Mus musculus Dctn6, Dynactin subunit 6

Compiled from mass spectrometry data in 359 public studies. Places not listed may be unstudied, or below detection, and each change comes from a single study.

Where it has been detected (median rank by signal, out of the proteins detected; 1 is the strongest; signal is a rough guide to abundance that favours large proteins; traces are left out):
- tendon  #270 of 2300 (1 study)
- mast cells  #1300 of 6600 (1 study)
- spinal cord stem cell cultures  #1500 of 7700 (1 study)
- paw skin  #1500 of 6900 (2 studies, 690 to 2300)
- nucleus pulposus  #1300 of 4300 (1 study)
- cancer-associated fibroblasts  #1500 of 5500 (1 study)
- lens fiber cells  #960 of 2300 (1 study)
- liver-recruited macrophages  #1400 of 4600 (1 study)
- C2C12 cells  #1800 of 7200 (1 study)
- cultured microglia  #1800 of 7000 (1 study)
- hepatoma cells  #2000 of 8600 (1 study)
- hypothalamus  #1700 of 6200 (6 studies, 940 to 2800)
- dentate gyrus  #1500 of 4700 (1 study)
- cerebellum  #1800 of 6300 (6 studies, 1700 to 4100)
- olfactory bulb  #1600 of 5200 (2 studies, 1600 to 1700)
- jejunum  #2000 of 7600 (2 studies, 1600 to 2400)
- small intestine  #1900 of 6900 (1 study)
- epididymal white adipose tissue  #1800 of 5500 (4 studies, 1200 to 2300)
- peripheral nerve  #1300 of 2900 (1 study)
- dorsal root ganglion  #2200 of 7900 (3 studies, 1600 to 2500)
- subcutaneous white adipose tissue  #2000 of 6100 (3 studies, 1700 to 3400)
- primary neurons  #2400 of 9200 (1 study)
- lung fibroblasts  #2200 of 7100 (1 study)
- gonadal white adipocytes  #2300 of 7600 (1 study)
- embryonic cerebral cortex  #2100 of 6200 (2 studies, 1900 to 2300)
- intestine  #2400 of 7800 (2 studies, 2300 to 2500)
- midbrain  #1900 of 5100 (1 study)
- Neuro-2a cells  #2300 of 6900 (3 studies, 2100 to 4000)
- brainstem  #2000 of 5000 (2 studies, 1400 to 2500)
- ventral tegmental area  #1600 of 3200 (1 study)
- bone marrow inflammatory monocytes  #2300 of 6700 (1 study)
- lung  #2400 of 6800 (10 studies, middle half 2100 to 2900)
- oocytes  #1700 of 3500 (2 studies, 740 to 2700)
- embryo head  #2500 of 7400 (1 study)
- subcutaneous adipose tissue  #2300 of 6200 (2 studies, 860 to 3800)
- cortex  #1900 of 4200 (3 studies, 1700 to 2800)
- striatum  #2300 of 6100 (6 studies, 1700 to 2600)
- left ventricle  #2100 of 5100 (2 studies, 1500 to 2600)
- spinal cord  #1800 of 3500 (3 studies, 1400 to 2000)
- corpus callosum  #2100 of 5100 (2 studies, 1800 to 2500)
- peritoneal macrophages  #2500 of 6800 (1 study)
- cerebral cortex  #2500 of 6700 (8 studies, middle half 2100 to 2600)
- brain  #2300 of 5800 (31 studies, middle half 1900 to 2800)
- retina  #2100 of 4600 (8 studies, middle half 1800 to 2900)
- reticulocytes  #1500 of 2500 (1 study)
- lung tumor  #2300 of 5500 (1 study)
- calvarial osteoblasts  #2100 of 4800 (1 study)
- glomerulus  #2700 of 7400 (2 studies, 680 to 4600)
- thalamus  #2900 of 8800 (1 study)
- cortical astrocytes  #2500 of 6500 (1 study)
- ovary  #2800 of 7900 (1 study)
- pancreatic islets  #2600 of 7200 (4 studies, 1600 to 3900)
- sciatic nerve  #2500 of 6400 (5 studies, 1300 to 3000)
- femur  #2500 of 6200 (1 study)
- E0771 cells  #2500 of 6000 (1 study)
- visceral adipose tissue  #2500 of 6300 (2 studies, 1300 to 3800)
- aorta  #2100 of 4400 (3 studies, 1300 to 2600)
- pancreatic cancer cells  #2700 of 7100 (1 study)
- cultured hippocampal neurons  #2200 of 4400 (1 study)
- quadriceps muscle  #2100 of 4200 (2 studies, 770 to 3500)
- cortical neurons  #2500 of 5800 (6 studies, 1600 to 3300)
- NSC-34 cells  #2600 of 6300 (1 study)
- astrocytes  #2800 of 6800 (2 studies, 2400 to 3100)
- hippocampus  #2400 of 4900 (29 studies, middle half 1800 to 2600)
- colon  #3200 of 8800 (3 studies, 2700 to 3300)
- kidney tubules  #2600 of 6100 (2 studies, 2400 to 2800)
- MH22a cells  #2700 of 6300 (1 study)
- pelvis  #2700 of 6100 (1 study)
- RAW264.7 cells  #2600 of 5700 (2 studies, 2200 to 3000)
- spleen  #3100 of 8100 (7 studies, 2000 to 5800)
- BV-2 cells  #2900 of 7100 (2 studies, 2200 to 3600)
- round spermatids  #2700 of 6100 (2 studies, 2600 to 2800)
- CD8+ T cells  #2900 of 6900 (10 studies, middle half 2400 to 3900)
- pericytes  #2500 of 5000 (1 study)
- heart  #2400 of 4800 (11 studies, middle half 2200 to 2800)
- pancreas  #3000 of 7400 (2 studies, 2500 to 3600)
- skin fibroblasts  #2600 of 5400 (1 study)
- immortalized bone marrow-derived macrophages  #2500 of 4900 (2 studies, 1600 to 3400)
- embryonic stem cells  #2800 of 6100 (9 studies, middle half 2600 to 3600)
- nucleus accumbens  #2600 of 5400 (1 study)
- hippocampal neurons  #3100 of 7300 (2 studies, 2200 to 3900)
- skeletal muscle  #2600 of 5200 (4 studies, 1800 to 3300)
- bone marrow-derived macrophages  #2900 of 6300 (5 studies, 2500 to 3400)
- primary myoblasts  #2800 of 6000 (1 study)
- Hepa 1-6 cells  #3200 of 7800 (1 study)
- thoracic aorta  #3200 of 7900 (1 study)
- lens  #2000 of 3100 (2 studies, 1900 to 2100)
- embryonic fibroblasts  #3000 of 6500 (15 studies, middle half 2500 to 3400)
- cardiac outflow tract  #2900 of 6200 (1 study)
- kidney glomerulus  #3400 of 8800 (1 study)
- γδT17 cells  #2900 of 6100 (1 study)
- podocytes  #3200 of 7400 (1 study)
- heart left ventricle  #2500 of 4600 (2 studies, 2400 to 2700)
- prefrontal cortex  #3000 of 6300 (2 studies, 2500 to 3500)
- right ventricle  #2700 of 5000 (2 studies, 2300 to 3100)
- forearm bone  #3000 of 6400 (1 study)
- large intestine  #3200 of 7300 (1 study)
- proximal colon  #3000 of 5900 (1 study)
- pancreatic cancer organoids  #2800 of 5100 (1 study)
- brain endothelial cells  #2900 of 5500 (3 studies, 1800 to 3600)
- testis  #3300 of 7200 (5 studies, 2800 to 4500)
- soleus muscle  #2800 of 4900 (4 studies, 2000 to 3300)
- kidney  #3200 of 6600 (10 studies, middle half 2600 to 3700)
- pluripotent stem cells  #3300 of 7000 (1 study)
- intestinal epithelial cells  #3400 of 7300 (1 study)
- ML-1 cells  #3300 of 7000 (1 study)
- submandibular gland  #2400 of 3600 (1 study)
- macrophages  #3000 of 5500 (2 studies, 2700 to 3300)
- Ba/F3 cells  #2900 of 5300 (2 studies)
- muscle stem cells  #3300 of 6900 (1 study)
- late 1-cell embryo  #3000 of 5200 (2 studies, 2600 to 3300)
- brown adipose tissue  #3200 of 6000 (4 studies, 1500 to 4200)
- fibroblasts  #3700 of 7900 (1 study)
- alveolar macrophages  #2600 of 4000 (1 study)
- CD4+ T cells  #3400 of 6600 (6 studies, 2200 to 4700)
- cortico-hippocampal neurons  #2600 of 3800 (1 study)
- neural retina  #3300 of 6200 (2 studies, 2500 to 4200)
- bEnd.3 cells  #3100 of 5300 (2 studies, 2900 to 3300)
- distal colon  #3300 of 6000 (1 study)
- inhibitory forebrain neurons  #2600 of 3800 (1 study)
- hematopoietic progenitor cells  #3500 of 6600 (1 study)
- stomach  #3700 of 7700 (3 studies, 2700 to 4500)
- small cell lung cancer cells  #3200 of 5700 (1 study)
- spermatogonia  #3600 of 7300 (1 study)
- sublingual gland  #2700 of 3900 (1 study)
- CGR8 cells  #3300 of 6000 (1 study)
- AML12 cells  #2800 of 4100 (3 studies, 1500 to 4100)
- gonadal adipose tissue  #3500 of 6400 (1 study)
- NIH-3T3 cells  #3600 of 6800 (1 study)
- microglia  #3500 of 6300 (7 studies, 2800 to 5200)
- late 2-cell embryo  #3200 of 5200 (2 studies, 2700 to 3600)
- mIMCD-3 cells  #3100 of 5100 (2 studies, 2900 to 3300)
- spinal cord neural stem cells  #3200 of 5400 (1 study)
- IMG microglial cells  #3900 of 7700 (2 studies, 3800 to 4000)
- lung neutrophils  #2900 of 4200 (1 study)
- forebrain excitatory neurons  #3100 of 4700 (1 study)
- blood progenitor cells  #4100 of 8300 (1 study)
- cytotoxic T cells  #3700 of 6700 (4 studies, 3300 to 4100)
- colon epithelial cells  #3800 of 6800 (1 study)
- liver  #3700 of 6600 (25 studies, middle half 3300 to 4600)
- neuroblastoma tumor  #4200 of 8200 (2 studies, 2300 to 6000)
- somites  #4000 of 7500 (1 study)
- posterior presomitic mesoderm  #4000 of 7400 (1 study)
- ileum  #3600 of 6100 (1 study)
- gastrocnemius muscle  #3200 of 4700 (2 studies, 2800 to 3500)
- thymus  #4200 of 7900 (2 studies, 3800 to 4500)
- spinal cord macrophages  #4300 of 8400 (1 study)
- liver sinusoidal endothelial cells  #3800 of 6500 (1 study)
- left atrium  #3400 of 5300 (2 studies, 3300 to 3600)
- B16-F10 cells  #4100 of 7400 (1 study)
- N9 microglia  #3800 of 6300 (1 study)
- T cells  #4100 of 7400 (1 study)
- Hoxb8 progenitor cells  #3300 of 4800 (1 study)
- head  #3700 of 5800 (1 study)
- tenocytes  #3800 of 6200 (1 study)
- Th17 cells  #3800 of 6000 (1 study)
- anterior presomitic mesoderm  #4200 of 7500 (1 study)
- right atrium  #3600 of 5500 (2 studies)
- BMA3.1A7 cells  #3700 of 5500 (1 study)
- preosteoclasts  #3700 of 5600 (1 study)
- iKras PDAC cells  #3500 of 5100 (1 study)
- Th2 cells  #4200 of 7200 (2 studies, 3900 to 4600)
- splenic red pulp macrophages  #4000 of 6400 (1 study)
- J774A.1 cells  #4000 of 5900 (1 study)
- MIN6 cells  #4800 of 8300 (1 study)
- glomeruli  #5300 of 9700 (1 study)
- spermatocytes  #4500 of 7000 (1 study)
- adipose tissue  #4400 of 6500 (1 study)
- MutuDC cells  #4400 of 6400 (1 study)
- forebrain  #5200 of 7600 (1 study)

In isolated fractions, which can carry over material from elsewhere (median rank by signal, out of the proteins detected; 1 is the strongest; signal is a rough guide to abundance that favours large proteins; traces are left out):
- cortical neuron soma, soma  #1100 of 5800 (1 study)
- gonadal white adipocytes, culture medium  #1200 of 6900 (1 study)
- cortical neuron neurites, neurites  #1000 of 4500 (1 study)
- lung, nuclear extract  #1500 of 7400 (1 study)
- hippocampus, cytosol  #1800 of 7800 (1 study)
- brain microvessels, microvascular fragments  #2100 of 9100 (1 study)
- cerebral cortex, cytosol  #2000 of 8200 (1 study)
- kidney, nuclear extract  #1900 of 7200 (1 study)
- C2C12 cells, cytoplasm  #1900 of 6900 (1 study)
- cerebral cortex, synaptosomes  #2200 of 8100 (1 study)

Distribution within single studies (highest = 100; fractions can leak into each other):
- brain 100, kidney 48, liver 35
- cultured microglia 100, BV-2 cells 80, microglia 45
- brain 100, kidney 51, liver 38
- brain 100, lung 64, large intestine 61, heart 54, down to liver 19
- paw skin 100, dorsal spinal cord 23, dorsal root ganglion 21, sciatic nerve 20
- fractions of neural stem cells: cytosol 100, whole 60, nucleus 30

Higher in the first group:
- primary B cells from mouse lymph nodes; activated vs naive: 2.2-fold (n=3)
- membrane fraction of bone marrow cells from INR leukemic mice co-cultured with bone marrow endothelial cells; Compound 27 Elovl1 inhibitor (7 days) vs vehicle: 1.5-fold (n=3)
- distal colon of mice; treated vs untreated: 1.9-fold (n=8)
- mouse embryonic stem cell-derived gastruloids; 72 h vs 0 h: 1.6-fold (n=3)
- mouse embryonic stem cell-derived gastruloids; 96 h vs 0 h: 1.5-fold (n=3)
- mouse embryonic stem cell-derived gastruloids; 120 h vs 0 h: 1.6-fold (n=3)
- hippocampus of adult mice; type 2 diabetes (DMSO vehicle) vs healthy control: 1.7-fold (n=4)
- mini-gut organoids grown from mouse Lgr5+ intestinal stem cells in Matrigel; differentiated enterocyte-like state (Wnt inhibition with IWP-2) vs crypt-like state (Wnt stimulation with CHIR99021): 1.5-fold (n=3)
- mini-gut organoids grown in Matrigel from mouse Lgr5+ intestinal stem cells; differentiated (Wnt inhibition, IWP-2) vs crypt-like (Wnt stimulation, CHIR99021): 1.7-fold (n=3)
- livers of 5-week-old HyD-LIR flox/flox mice; hepatocyte-specific HyD-LIR-Venus expression (Alb-Cre) vs HyD-LIR flox/flox control without Cre: 1.5-fold
- cytoplasmic fraction of livers from 3-month-old C57BL/6 mice; hepatocyte-specific Atg7 knockout vs control: 2.8-fold
- CD11b-positive microglia isolated from cerebrum of mice; APP NL-G-F knock-in vs wild type, 12 months old: 2-fold (n=3)
- mouse NIH-3T3 fibroblasts; valinomycin with oleic acid vs valinomycin alone: quantified only in Valinomycin + oleic acid (n=3)
- superior mesenteric artery of 14-week-old mice; smooth muscle-specific LRP1 knockout vs wild type: 1.7-fold (n=4)

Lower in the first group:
- EpCAM+ colonic epithelial cells sorted from distal colon of C57BL/6 mice; wild-type C. rodentium-attached cells (6 dpi) vs uninfected: 1.4-fold (n=3)
- EpCAM+ colonic epithelial cells sorted from distal colon of C57BL/6 mice; CRM12 C. rodentium-attached cells (6 dpi) vs uninfected: 1.4-fold (n=3)
- mouse E14Tg2a embryonic stem cells; 2iL to serum/LIF for 1 day vs 2iL: 1.7-fold (n=3)
- primary hepatocytes isolated from liver of adult male C57BL/6NTac mice and 2D-cultured vs liver of adult male C57BL/6NTac mice; 24 h 2D culture of primary hepatocytes vs whole liver: 1.6-fold (n=8)
- sorted male germ cells from mouse testis; early diplotene vs late pachytene spermatocytes: 1.7-fold (n=3)

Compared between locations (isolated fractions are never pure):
- extracellular vesicles from mouse 4T1 breast cancer cells; MoVes vs large EVs: 7-fold lower (n=3)
- Mus musculus; brain capillary fraction vs whole brain lysate: 2.5-fold lower (n=4)
- Mus musculus; isolated brain endothelial cells vs full brain tissue: 2.8-fold lower (n=4)
- Mus musculus; kidney vs brain: 2.1-fold lower (n=2)
- Mus musculus; kidney vs brain: 2-fold lower (n=2)
- Mus musculus nuclear extract; kidney vs liver, ZT4: 3-fold higher (n=3)
- Mus musculus nuclear extract; kidney vs liver, ZT7: 1.9-fold higher (n=3)
- Mus musculus; liver vs brain: 2.9-fold lower (n=2)
- Mus musculus; liver vs brain: 2.7-fold lower (n=2)
- Mus musculus nuclear extract; lung vs liver, ZT7: 4.8-fold higher (n=3)
- Mus musculus nuclear extract; lung vs liver, ZT10: 2.5-fold higher (n=3)
- mouse neural stem cells; nucleus vs whole cell input: 2-fold lower (n=4)
- mouse neural stem cells; nucleus vs cytosol: 3.4-fold lower (n=4)